## Rdh10 (Retinol dehydrogenase 10), Mus musculus

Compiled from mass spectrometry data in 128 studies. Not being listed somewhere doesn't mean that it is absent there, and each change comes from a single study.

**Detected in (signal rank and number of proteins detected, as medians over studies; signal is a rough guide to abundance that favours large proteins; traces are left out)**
  pancreatic cancer cells	no. 960 of 7100 (1 study)
  full-grown oocytes	no. 1100 of 4200 (1 study)
  MII oocytes	no. 1200 of 5200 (3 studies, 780 to 1200)
  KPK cells	no. 1100 of 3700 (1 study)
  MIN6 cells	no. 1600 of 8300 (1 study)
  late 1-cell embryo	no. 1300 of 5200 (2 studies, 1200 to 1400)
  KP-1 cells	no. 1300 of 3600 (1 study)
  late 2-cell embryo	no. 1600 of 5200 (2 studies, 1600 to 1700)
  colon epithelium (Mus musculus with Citrobacter rodentium)	no. 2000 of 6300 (1 study)
  hepatoma cells	no. 2400 of 8600 (1 study)
  nucleus pulposus	no. 1700 of 4300 (1 study)
  mini-oocytes	no. 2100 of 6000 (1 study)
  1-cell embryo	no. 1400 of 2500 (1 study)
  small cell lung cancer cells	no. 2100 of 5700 (1 study)
  iKras PDAC cells	no. 2000 of 5100 (1 study)
  oocytes	no. 1700 of 3600 (3 studies, 1200 to 1800)
  podocytes	no. 2500 of 7400 (1 study)
  Hepa 1-6 cells	no. 2400 of 6100 (2 studies, 1700 to 3100)
  splenic red pulp macrophages	no. 2500 of 6400 (1 study)
  gastric epithelial cells	no. 2100 of 4400 (1 study)
  brain endothelial cells	no. 2700 of 7200 (1 study)
  hepatocytes	no. 2700 of 6600 (3 studies, 2300 to 3200)
  pancreatic cancer organoids	no. 2400 of 5100 (1 study)
  retina	no. 2900 of 6700 (4 studies, 1300 to 4000)
  kidney medullary cells	no. 2400 of 4200 (1 study)
  intestinal organoids	no. 2700 of 5300 (2 studies, 1600 to 3800)
  colon epithelial cells	no. 3100 of 6800 (3 studies, 2600 to 4300)
  quadriceps muscle	no. 2300 of 3600 (1 study)
  AML12 cells	no. 2400 of 4100 (3 studies, 1200 to 3400)
  J774A.1 cells	no. 3000 of 5900 (1 study)
  kidney tubules	no. 3000 of 6100 (2 studies, 2700 to 3300)
  kidney	no. 3000 of 5800 (16 studies, middle half 2700 to 3800)
  lung adenocarcinoma cells	no. 3000 of 5500 (1 study)
  liver	no. 3100 of 5800 (40 studies, middle half 2500 to 3400)
  stomach	no. 3600 of 7700 (3 studies, 2400 to 4600)
  intestinal epithelial cells	no. 3600 of 7300 (1 study)
  lung	no. 3900 of 8400 (5 studies, 3500 to 4900)
  tenocytes	no. 3400 of 6200 (1 study)
  intestine	no. 4000 of 8000 (1 study)
  colon (Mus musculus with Citrobacter rodentium)	no. 3100 of 4700 (1 study)
  neural retina	no. 3700 of 6200 (2 studies, 3000 to 4400)
  embryonic fibroblasts	no. 4300 of 8200 (5 studies, 3600 to 4700)
  IMG microglial cells	no. 4200 of 7800 (2 studies, 2800 to 5700)
  colon	no. 4600 of 8800 (3 studies, 3400 to 4600)
  CD8+ T cells	no. 4300 of 7700 (1 study)
  pancreas	no. 4300 of 7400 (2 studies, 4200 to 4300)
  jejunum	no. 4500 of 7600 (2 studies, 3500 to 5500)
  spleen	no. 4800 of 8300 (5 studies, 4600 to 5000)
  C2C12 cells	no. 4500 of 7200 (1 study)
  microglia	no. 4700 of 7400 (1 study)
  small intestine	no. 4700 of 6900 (1 study)
  kidney glomerulus	no. 5300 of 8800 (1 study)
  thoracic aorta	no. 5200 of 7900 (1 study)
  glomeruli	no. 6500 of 9700 (1 study)

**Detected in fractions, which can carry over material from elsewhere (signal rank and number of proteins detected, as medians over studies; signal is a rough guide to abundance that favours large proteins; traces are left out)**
  bone marrow, membranes	no. 2000 of 8500 (1 study)

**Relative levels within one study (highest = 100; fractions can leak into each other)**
  kidney 100, liver 64, brain 15
  MII oocytes 100, 4-cell embryo 87, late 1-cell embryo 86, 8-cell embryo 81, down to blastocyst 43
  kidney 100, liver 59, brain 19
  fractions of 4T1 cells: 2800 g pellet 100, large extracellular vesicles 68, blebbisomes 66, small extracellular vesicles 44, down to motile vesicles 31

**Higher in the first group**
  Compound 27 Elovl1 inhibitor (7 days) vs vehicle [membrane fraction of bone marrow cells from INR leukemic mice co-cultured with bone marrow endothelial cells]: 1.6× (n=3)
  wild-type C. rodentium-attached cells (6 dpi) vs uninfected [EpCAM+ colonic epithelial cells sorted from distal colon of C57BL/6 mice]: 3.1× (n=3)
  CRM12 C. rodentium-attached cells (6 dpi) vs uninfected [EpCAM+ colonic epithelial cells sorted from distal colon of C57BL/6 mice]: 2.7× (n=3)
  C. rodentium-attached vs non-attached cells, wild-type infection at 6 dpi [EpCAM+ colonic epithelial cells sorted from distal colon of C57BL/6 mice]: 1.5× (n=3)
  C. rodentium-attached vs non-attached cells, CRM12 infection at 6 dpi [EpCAM+ colonic epithelial cells sorted from distal colon of C57BL/6 mice]: 1.5× (n=3)
  treated vs untreated [distal colon of mice]: 1.5× (n=8)
  Elp3 knockout vs control, both DMSO [mouse EPP2 pancreatic cancer cells with doxycycline-induced Cas9]: 1.7× (n=5)
  50 nM rapamycin (40 h) vs DMSO in control cells [mouse EPP2 pancreatic cancer cells with doxycycline-induced Cas9]: 2.3× (n=5)
  Ctu1 knockout vs control, both with 50 nM rapamycin [mouse EPP2 pancreatic cancer cells with doxycycline-induced Cas9]: 1.7× (n=5)
  Elp3 knockout vs control, both with 50 nM rapamycin [mouse EPP2 pancreatic cancer cells with doxycycline-induced Cas9]: 2× (n=5); this study has 2 more such comparisons
  wild-type Citrobacter rodentium infection vs uninfected [intestinal epithelial cells isolated from the colon of mice]: 1.6× (n=2)
  4 weeks vs 1 week of age [kidney of C57BL/6J mice]: 2.5× (n=10)
  postnatal day 5 vs day 2 [oocytes isolated from mouse ovaries]: 3.1× (n=6)
  postnatal day 15 vs day 10 [oocytes isolated from mouse ovaries]: 2.2× (n=6)
  spared nerve injury vs sham surgery, 7 days after [sciatic nerve of 4-week-old female mice]: 1.7× (n=6)

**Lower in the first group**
  GATA-2 -77 enhancer mutant vs wild type [FACS-sorted blood progenitor cells from mice]: 2.6× (n=3)
  LPS (10 ng/ml, 24 h) vs untreated [bone marrow-derived macrophages differentiated in vitro with M-CSF from C57BL/6J mice]: 2× (n=4)
  200 nM halofuginone (5 h) vs untreated, in eIF2α A/A cells [mouse embryonic fibroblasts with non-phosphorylatable eIF2α (S51A, A/A)]: 1.3× (n=2)
  6-AN/Cys@ZIF-8 (24 h) vs untreated [mouse Hepa1-6 hepatoma cells]: 1.5× (n=4)
  Kras G12D induction (doxycycline 24 h) vs uninduced [organic phase (non-RNA-bound) protein fraction (OOPS) of mouse iKras pancreatic ductal adenocarcinoma cells]: 1.6× (n=8)
  Kras G12D induction (doxycycline 24 h) vs uninduced [mouse iKras pancreatic ductal adenocarcinoma cells]: 1.9× (n=2)
  differentiated enterocyte-like state (Wnt inhibition with IWP-2) vs crypt-like state (Wnt stimulation with CHIR99021) [mini-gut organoids grown from mouse Lgr5+ intestinal stem cells in Matrigel]: 1.9× (n=3)
  differentiated (Wnt inhibition, IWP-2) vs crypt-like (Wnt stimulation, CHIR99021) [mini-gut organoids grown in Matrigel from mouse Lgr5+ intestinal stem cells]: 2× (n=3)
  Foxn1 overexpression vs GFP control, both in normoxia [cultured mouse keratinocytes co-cultured with dermal fibroblasts]: 1.6×
  unilateral ureteral obstruction vs sham operation [kidney of adult mice]: 1.8× (n=5)
  sepsis-associated acute kidney injury vs sepsis without kidney injury, both 24 h after LPS [kidney of adult male C57BL/6 mice]: 2.2× (n=6)
  HPRT1 DsiRNA lipid nanoparticles vs no lipid nanoparticles, wild type [liver of mice]: 1.6× (n=3)
  hepatocyte Tsc1 knockout with RagA GTP vs wild type [livers of adult female mice after 24 h fasting]: 1.4× (n=4)
  liver-specific Lonp1 knockout vs wild type [liver of mice]: 1.7× (n=3)
  bleomycin vs saline, in Vcan heterozygous mice [lung tissue of mice]: 2× (n=3)
  bleomycin (21 days) vs PBS, in wild type [lung of adult C57BL/6J mice]: 1.5× (n=3)
  32 °C vs 37 °C, both in 350 mOsm/l medium [quiescent primary lung fibroblasts from mice, grown to confluence in culture]: 1.5× (n=2)
  4F mini-oocytes (day 21) vs in vivo fully grown oocytes [oocyte-like cells (mini-oocytes) induced in culture from mouse embryonic stem cells vs fully grown oocytes collected from ovaries of mice]: 2.9× (n=3)
  8F mini-oocytes (day 21) vs in vivo fully grown oocytes [oocyte-like cells (mini-oocytes) induced in culture from mouse embryonic stem cells vs fully grown oocytes collected from ovaries of mice]: 2.6× (n=3)

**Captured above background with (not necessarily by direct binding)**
  C15-TurboID proximity labeling vs 802-TurboID control [streptavidin pull-downs from mouse cells expressing ectromelia virus C15 protein constructs]: 2.2× (n=5)

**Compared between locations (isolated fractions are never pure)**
  MoVes vs large EVs [extracellular vesicles from mouse 4T1 breast cancer cells]: 2.6× lower (n=3)
  kidney vs brain [Mus musculus]: 6.6× higher (n=2)
  kidney vs brain [Mus musculus]: 5.1× higher (n=2)
  liver vs brain [Mus musculus]: 4.2× higher (n=2)
  liver vs brain [Mus musculus]: 3× higher (n=2)
  lung vs liver, ZT10 [Mus musculus nuclear extract]: 3× lower (n=3)